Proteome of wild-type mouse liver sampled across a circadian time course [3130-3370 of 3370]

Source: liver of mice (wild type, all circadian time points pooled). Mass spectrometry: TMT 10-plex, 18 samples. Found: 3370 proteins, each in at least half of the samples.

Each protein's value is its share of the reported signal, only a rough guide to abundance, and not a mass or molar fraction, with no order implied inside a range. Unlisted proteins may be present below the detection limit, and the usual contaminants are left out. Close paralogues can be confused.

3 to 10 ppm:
• Agmo
• Ankfy1
• Apex1
• Arfgef2
• Atg7
• Commd2
• Cpeb4
• Dnajb1
• Dnajc10
• Gatad2b
• Gigyf2
• Igbp1
• Llgl2
• Mtpap
• Nck1
• Ostf1
• Pdcd11
• Pex10
• Rbm15
• Sh3bgrl3
• Slc2a1
• Slc30a7
• Tsc22d3
• Ttc7a
• Wasf2
• Znf207

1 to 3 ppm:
• 2310061I04Rik
• Aaas
• Abcd1
• Ablim1
• Ablim3
• Acyp1
• Adss1
• Ago2
• Akr1c12
• Angptl4
• Ap1m1/Ap1m2
• Ap1s1
• Aspscr1
• Bcam
• Bop1
• Cbx1
• Cgrrf1
• Col12a1
• Cox17
• Cse1l
• Cstf3
• Cwf19l1
• Dcaf11
• Dcps
• Ddah2
• Dhx16
• Dnajb9
• Dock6/Dock8
• Dpp3
• Dync1li2
• Efl1
• Eif4g3
• Esm1
• Exoc2
• Exoc5
• Exosc4
• Fam20a
• Fam91a1
• Fbxo3
• Fcho2
• Ftsj3
• Gda
• Gdi1
• Gpatch8
• Grtp1
• Gtf2i
• Hgs
• Hint3
• Huwe1
• Ighv1-42
• Inf2
• Itpa
• Kidins220
• Kpna1
• Lemd2
• Lmbrd2
• Lnpep
• Lrba
• Lrrc8d
• Luzp1
• Mlxipl
• Mpeg1
• Mrpl54
• Mtfr1l
• Myl9
• Naa35
• Nampt
• Ndrg1
• Nek9
• Nes
• Nfxl1
• Nhsl3
• Nrdc
• Nt5c3a
• Nudt2
• Nudt6
• Nup133
• Nup160
• Nup188
• Nxf1
• Osbp
• Paf1
• Pard3
• Pcna
• Pemt
• Pex13
• Pfas
• Pigb
• Pik3r4
• Pkp4/Ctnnd2
• Plaur
• Plek
• Plin3
• Plod3
• Pnpla7
• Polr1has
• Ppil1
• Prp4k
• Ptgfrn
• Rangap1
• Rarres1
• Rbbp7
• Rbfa
• Rbm12
• Rbm27
• Rbm42
• Rcc1l
• Rela/Rel
• Rnf149
• Rufy1
• Sae1
• Septin8
• Slc30a10
• Slc38a10
• Smarca4
• Smarcd2
• Snx1
• Stat3
• Steap3
• Stk26/Stk25/Stk24
• Strn
• Stx16
• Stx17
• Sumf1
• Supt6h
• TCAIM
• Thoc1
• Thoc2
• Thy1
• Tpmt
• Tradd
• Tram1
• Trex1
• Trip11
• Trip12
• Ttc19
• Tymp
• Uba5
• Ube2k
• Vbp1
• Vps13c
• Vps13d
• Vps16
• Wars2
• Washc5
• Wdr26
• Wdr48
• Wdr81
• Xrn2
• Zc3h11a
• Zfml
• Zranb2
• Zw10

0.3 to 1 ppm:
• Adcy6
• Ano10
• Apcs
• Arhgef1
• Arhgef11
• Ca5b
• Cdk9
• Comp
• Crp
• Dapk3
• Ear6
• Ehd2
• Eif2d
• Galnt1
• Hamp/Hamp2
• Hscb
• Irgd
• Itga8
• Kank1
• Kif1b
• Loxl4
• Mad1l1
• Mapk9
• Med4
• Myof
• Nrp1
• Nudt8
• Pals1
• Pds5a
• Plekho2
• Pofut1
• Ppp2r5a
• Prrc2c
• Ptprf
• Rab32
• Rock1
• Scamp2
• Seh1l
• Sgta
• Skic2
• Skic3
• Tnpo1
• Trappc11
• Trim56
• Vps28
• Vps39
• Xpo7
• Ypel5
• Zfr

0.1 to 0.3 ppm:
• Crkl
• Cyth1
• Gbp8
• Gemin5
• Gle1
• Pars2
• Plscr3
• Psme3ip1
• Trappc12
• Zc3h18

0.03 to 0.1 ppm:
• Elac2
• Ppme1
• Znf598